# Amdhd1 Probable imidazolonepropionase in Rattus norvegicus

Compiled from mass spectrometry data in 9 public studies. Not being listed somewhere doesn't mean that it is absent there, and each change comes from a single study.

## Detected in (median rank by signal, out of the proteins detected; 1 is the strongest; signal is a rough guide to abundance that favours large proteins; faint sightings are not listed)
- liver  rank 580 of 3600 (8 studies, middle half 370 to 980)
- primary hepatocytes  rank 750 of 2200 (1 study)

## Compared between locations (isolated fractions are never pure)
- brain vs liver, in Rattus norvegicus: quantified only in liver (n=3)
- kidney vs liver, in Rattus norvegicus: quantified only in liver (n=3)
- testis vs liver, in Rattus norvegicus: quantified only in liver (n=3)